# Mill2 – MHC class I-like protein MILL2 in Mus musculus

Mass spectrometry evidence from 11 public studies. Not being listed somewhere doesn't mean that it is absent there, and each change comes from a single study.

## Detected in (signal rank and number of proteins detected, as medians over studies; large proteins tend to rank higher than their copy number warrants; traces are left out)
- lung — rank 4300 of 8500 (4 studies, 4100 to 5300)
- sciatic nerve — rank 4500 of 7000 (3 studies, 4200 to 4800)
- thoracic aorta — rank 4800 of 7900 (1 study)
- subcutaneous adipose tissue — rank 5700 of 8700 (1 study)
- colon — rank 5900 of 8800 (1 study)
- visceral adipose tissue — rank 6000 of 8700 (1 study)

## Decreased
- brain of C57BL/6J mice; 4 weeks vs 1 week of age: 2.1-fold (n=9)